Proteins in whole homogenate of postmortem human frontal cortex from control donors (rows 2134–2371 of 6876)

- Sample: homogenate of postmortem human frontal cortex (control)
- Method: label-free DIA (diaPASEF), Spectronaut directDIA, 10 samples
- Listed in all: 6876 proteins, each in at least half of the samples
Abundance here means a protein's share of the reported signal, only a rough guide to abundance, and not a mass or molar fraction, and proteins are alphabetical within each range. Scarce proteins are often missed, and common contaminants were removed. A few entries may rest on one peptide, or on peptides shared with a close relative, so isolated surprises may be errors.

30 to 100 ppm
- AARSD1 (Alanyl-tRNA editing protein Aarsd1)
- ABCE1 (ATP-binding cassette sub-family E member 1)
- ADAM10 (Disintegrin and metalloproteinase domain-containing protein 10)
- AGO2 (Protein argonaute-2)
- AKAP5 (A-kinase anchor protein 5)
- AKT3 (RAC-gamma serine/threonine-protein kinase)
- ALDH16A1 (Aldehyde dehydrogenase family 16 member A1)
- AMBP (Protein AMBP)
- AMT (Aminomethyltransferase, mitochondrial)
- ANK1 (Ankyrin-1)
- ANKRD29 (Ankyrin repeat domain-containing protein 29)
- AP1S2 (AP-1 complex subunit sigma-2)
- API5 (Apoptosis inhibitor 5)
- APLP1 (Amyloid beta precursor like protein 1)
- APOA1 (Apolipoprotein A-I)
- ARFIP2 (Arfaptin-2)
- ARHGEF9 (Rho guanine nucleotide exchange factor 9)
- ARPIN (Arpin)
- ASPA (Aspartoacylase)
- ATG4B (Cysteine protease ATG4B)
- ATP5PD (ATP synthase peripheral stalk subunit d, mitochondrial)
- ATP6AP2 (Renin receptor)
- ATP6V0C (V-type proton ATPase 16 kDa proteolipid subunit c)
- ATXN2L (Ataxin-2-like protein)
- BABAM2 (BRISC and BRCA1-A complex member 2)
- BAX (Apoptosis regulator BAX)
- BCL2L13 (Bcl-2-like protein 13)
- BZW1 (eIF5-mimic protein 2)
- C11orf54 (Ester hydrolase C11orf54)
- C1S (Complement C1s subcomponent)
- CACNB3 (Voltage-dependent L-type calcium channel subunit beta-3)
- CALB2 (Calretinin)
- CAMK1D (Calcium/calmodulin-dependent protein kinase type 1D)
- CAMSAP2 (Calmodulin-regulated spectrin-associated protein 2)
- CAVIN2 (Caveolae-associated protein 2)
- CBR4 (3-oxoacyl-[acyl-carrier-protein] reductase)
- CBX3 (Chromobox protein homolog 3)
- CCAR2 (Cell cycle and apoptosis regulator protein 2)
- CCDC93 (Coiled-coil domain-containing protein 93)
- CDC42EP4 (Cdc42 effector protein 4)
- CIAO3 (Cytosolic iron-sulfur assembly component 3)
- CISD1 (CDGSH iron-sulfur domain-containing protein 1)
- CISD2 (CDGSH iron-sulfur domain-containing protein 2)
- CLIC1 (Chloride intracellular channel protein 1)
- CLINT1 (Clathrin interactor 1)
- CLIP1 (CAP-Gly domain-containing linker protein 1)
- COPS7B (COP9 signalosome complex subunit 7b)
- CPE (Carboxypeptidase E)
- CPNE1 (Copine-1)
- CPSF2 (Cleavage and polyadenylation specificity factor subunit 2)
- CROCC (Rootletin)
- CRP (C-reactive protein)
- CRPPA (D-ribitol-5-phosphate cytidylyltransferase)
- CRYZL1 (Quinone oxidoreductase-like protein 1)
- CSNK1D (Casein kinase I isoform delta)
- CTPS2 (CTP synthase 2)
- CUL4A (Cullin-4A)
- CUTC (Copper homeostasis protein cutC homolog)
- CUX1 (Protein CASP)
- CYP27A1 (Sterol 26-hydroxylase, mitochondrial)
- DDRGK1 (DDRGK domain-containing protein 1)
- DIAPH1 (Protein diaphanous homolog 1)
- DIXDC1 (Dixin)
- DLGAP1 (Disks large-associated protein 1)
- DLGAP4 (Disks large-associated protein 4)
- EEF1E1 (Eukaryotic translation elongation factor 1 epsilon-1)
- EFEMP1 (EGF-containing fibulin-like extracellular matrix protein 1)
- EIF2B1 (Translation initiation factor eIF2B subunit alpha)
- EIF3F (Eukaryotic translation initiation factor 3 subunit F)
- EIF3I (Eukaryotic translation initiation factor 3 subunit I)
- ELOB (Elongin-B)
- EML1 (Echinoderm microtubule-associated protein-like 1)
- EML5 (Echinoderm microtubule-associated protein-like 5)
- EPHX2 (Bifunctional epoxide hydrolase 2)
- ERP44 (Endoplasmic reticulum resident protein 44)
- ETFDH (Electron transfer flavoprotein-ubiquinone oxidoreductase, mitochondrial)
- EXOC7 (Exocyst complex component 7)
- EXOC8 (Exocyst complex component 8)
- FAM3C (Protein FAM3C)
- FERRY3 (Ferry endosomal RAB5 effector complex subunit 3)
- FIBP (Acidic fibroblast growth factor intracellular-binding protein)
- FMC1 (Protein FMC1 homolog)
- FSD1L (FSD1-like protein)
- FUNDC2 (FUN14 domain-containing protein 2)
- G3BP2 (Ras GTPase-activating protein-binding protein 2)
- GABARAP (Gamma-aminobutyric acid receptor-associated protein)
- GABRA1 (Gamma-aminobutyric acid receptor subunit alpha-1)
- GAD1 (Glutamate decarboxylase 1)
- GAMT (Guanidinoacetate N-methyltransferase)
- GART (Trifunctional purine biosynthetic protein adenosine-3)
- GBA1 (Lysosomal acid glucosylceramidase)
- GM2A (Ganglioside GM2 activator)
- GNG10 (Guanine nucleotide-binding protein G(I)/G(S)/G(O) subunit gamma-10)
- GPT (Alanine aminotransferase 1)
- GRPEL1 (GrpE protein homolog 1, mitochondrial)
- HABP4 (Intracellular hyaluronan-binding protein 4)
- HCFC1 (Host cell factor 1)
- HNMT (Histamine N-methyltransferase)
- HSBP1 (Heat shock factor-binding protein 1)
- HSP90AB4P (Putative heat shock protein HSP 90-beta 4)
- HSPA1L (Heat shock 70 kDa protein 1-like)
- HSPBP1 (Hsp70-binding protein 1)
- HTATSF1 (17S U2 SnRNP complex component HTATSF1)
- IGHA2 (Immunoglobulin heavy constant alpha 2)
- IGKV2-29 (Immunoglobulin kappa variable 2-29)
- IGKV3-20 (Immunoglobulin kappa variable 3-20)
- ITPR1 (Inositol 1,4,5-trisphosphate-gated calcium channel ITPR1)
- KBTBD3 (Kelch repeat and BTB domain-containing protein 3)
- KPNA6 (Importin subunit alpha-7)
- KYAT1 (Kynurenine--oxoglutarate transaminase 1)
- LAMTOR2 (Ragulator complex protein LAMTOR2)
- LCP1 (Plastin-2)
- LNPK (Endoplasmic reticulum junction formation protein lunapark)
- LRPAP1 (Alpha-2-macroglobulin receptor-associated protein)
- LRRFIP1 (Leucine-rich repeat flightless-interacting protein 1)
- LRSAM1 (E3 ubiquitin-protein ligase LRSAM1)
- LTF (Lactotransferrin)
- LYPLA1 (Acyl-protein thioesterase 1)
- LZTFL1 (Leucine zipper transcription factor-like protein 1)
- MACROD2 (ADP-ribose glycohydrolase MACROD2)
- MAP7D2 (MAP7 domain-containing protein 2)
- MAPK1IP1L (MAPK-interacting and spindle-stabilizing protein-like)
- MARK3 (MAP/microtubule affinity-regulating kinase 3)
- MINPP1 (Multiple inositol polyphosphate phosphatase 1)
- MRPL40 (Large ribosomal subunit protein mL40)
- MRPL43 (Large ribosomal subunit protein mL43)
- MRPL54 (Large ribosomal subunit protein mL54)
- MTMR1 (Phosphatidylinositol-3-phosphate phosphatase MTMR1)
- MTMR12 (Myotubularin-related protein 12)
- MTMR2 (Phosphatidylinositol-3,5-bisphosphate 3-phosphatase MTMR2)
- MTURN (Maturin)
- MYO6 (Unconventional myosin-VI)
- MYOF (Myoferlin)
- NACAD (NAC-alpha domain-containing protein 1)
- NAPRT (Nicotinate phosphoribosyltransferase)
- NCOA5 (Nuclear receptor coactivator 5)
- NCOA7 (Nuclear receptor coactivator 7)
- NCSTN (Nicastrin)
- NDUFA13 (NADH dehydrogenase [ubiquinone] 1 alpha subcomplex subunit 13)
- NDUFA9 (NADH dehydrogenase [ubiquinone] 1 alpha subcomplex subunit 9, mitochondrial)
- NDUFB10 (NADH dehydrogenase [ubiquinone] 1 beta subcomplex subunit 10)
- NEK1 (Serine/threonine-protein kinase Nek1)
- NELL2 (Protein kinase C-binding protein NELL2)
- NOVA2 (RNA-binding protein Nova-2)
- OCRL (Inositol polyphosphate 5-phosphatase OCRL)
- OGN (Mimecan)
- OSCP1 (Protein OSCP1)
- PACSIN3 (Protein kinase C and casein kinase substrate in neurons protein 3)
- PFDN4 (Prefoldin subunit 4)
- PFDN6 (Prefoldin subunit 6)
- PGM3 (Phosphoacetylglucosamine mutase)
- PLBD2 (Putative phospholipase B-like 2)
- PLCB3 (1-phosphatidylinositol 4,5-bisphosphate phosphodiesterase beta-3)
- PNPT1 (Polyribonucleotide nucleotidyltransferase 1, mitochondrial)
- POR (NADPH--cytochrome P450 reductase)
- PPP1R11 (E3 ubiquitin-protein ligase PPP1R11)
- PPP1R21 (Protein phosphatase 1 regulatory subunit 21)
- PPP2R5A (Serine/threonine-protein phosphatase 2A 56 kDa regulatory subunit alpha isoform)
- PRPF8 (Pre-mRNA-processing-splicing factor 8)
- PRRT3 (Proline-rich transmembrane protein 3)
- PSMB7 (Proteasome subunit beta type-7)
- PSMD2 (26S proteasome non-ATPase regulatory subunit 2)
- PSMD5 (26S proteasome non-ATPase regulatory subunit 5)
- PSPH (Phosphoserine phosphatase)
- PTP4A2 (Protein tyrosine phosphatase type IVA 2)
- PYM1 (Partner of Y14 and mago)
- QARS1 (Glutamine--tRNA ligase)
- RABGAP1 (Rab GTPase-activating protein 1)
- RABGGTB (Geranylgeranyl transferase type-2 subunit beta)
- RAD23A (UV excision repair protein RAD23 homolog A)
- RANBP1 (Ran-specific GTPase-activating protein)
- RAP2B (Ras-related protein Rap-2b)
- RBM3 (RNA-binding protein 3)
- RBMXL1 (RNA binding motif protein, X-linked-like-1)
- RETREG3 (Reticulophagy regulator 3)
- RGS12 (Regulator of G-protein signaling 12)
- RGS7BP (Regulator of G-protein signaling 7-binding protein)
- RNF7 (RING-box protein 2)
- RNPS1 (RNA-binding protein with serine-rich domain 1)
- RPA2 (Replication protein A 32 kDa subunit)
- RPL21 (Large ribosomal subunit protein eL21)
- RPLP1 (Large ribosomal subunit protein P1)
- RRAGA (Ras-related GTP-binding protein A)
- RTRAF (RNA transcription, translation and transport factor protein)
- SAP18 (Histone deacetylase complex subunit SAP18)
- SCCPDH (Saccharopine dehydrogenase-like oxidoreductase)
- SCG2 (Secretogranin-2)
- SDE2 (Splicing regulator SDE2)
- SEC13 (Protein SEC13 homolog)
- SEC24B (Protein transport protein Sec24B)
- SEC24C (Protein transport protein Sec24C)
- SEC31A (Protein transport protein Sec31A)
- SEMA4D (Semaphorin-4D)
- SERPINB9 (Serpin B9)
- SGTA (Small glutamine-rich tetratricopeptide repeat-containing protein alpha)
- SLC14A1 (Urea transporter 1)
- SLC24A2 (Sodium/potassium/calcium exchanger 2)
- SLC25A11 (Mitochondrial 2-oxoglutarate/malate carrier protein)
- SLC25A51 (Mitochondrial nicotinamide adenine dinucleotide transporter SLC25A51)
- SMCHD1 (Structural maintenance of chromosomes flexible hinge domain-containing protein 1)
- SNF8 (Vacuolar-sorting protein SNF8)
- SNRPF (Small nuclear ribonucleoprotein F)
- SORBS2 (Sorbin and SH3 domain-containing protein 2)
- SORT1 (Sortilin)
- SPART (Spartin)
- SPATA13 (Spermatogenesis-associated protein 13)
- SPATA20 (Spermatogenesis-associated protein 20)
- SRGAP1 (SLIT-ROBO Rho GTPase-activating protein 1)
- SRGAP3 (SLIT-ROBO Rho GTPase-activating protein 3)
- SRP54 (Signal recognition particle subunit SRP54)
- SRP72 (Signal recognition particle subunit SRP72)
- SRSF9 (Serine/arginine-rich splicing factor 9)
- STAM (Signal transducing adapter molecule 1)
- STXBP3 (Syntaxin-binding protein 3)
- STXBP5 (Syntaxin-binding protein 5)
- SWAP70 (Switch-associated protein 70)
- SYT2 (Synaptotagmin-2)
- SYT6 (Synaptotagmin-6)
- TARDBP (TAR DNA-binding protein 43)
- TARS3 (Threonine--tRNA ligase 2, cytoplasmic)
- TGM2 (Protein-glutamine gamma-glutamyltransferase 2)
- TIMM13 (Mitochondrial import inner membrane translocase subunit Tim13)
- TMEM109 (Voltage-gated monoatomic cation channel TMEM109)
- TMTC1 (Protein O-mannosyl-transferase TMTC1)
- TNS2 (Tensin-2)
- TNS3 (Tensin-3)
- TRAPPC5 (Trafficking protein particle complex subunit 5)
- TRIM9 (E3 ubiquitin-protein ligase TRIM9)
- TTBK1 (Tau-tubulin kinase 1)
- UBA3 (NEDD8-activating enzyme E1 catalytic subunit)
- UQCRC2 (Cytochrome b-c1 complex subunit 2, mitochondrial)
- VAC14 (Protein VAC14 homolog)
- VAMP1 (Vesicle-associated membrane protein 1)
- WDR37 (WD repeat-containing protein 37)
- WDR77 (Methylosome protein WDR77)
- YBX1 (Y-box-binding protein 1)
- ZNF207 (BUB3-interacting and GLEBS motif-containing protein ZNF207)
- ZNF511 (Zinc finger protein 511)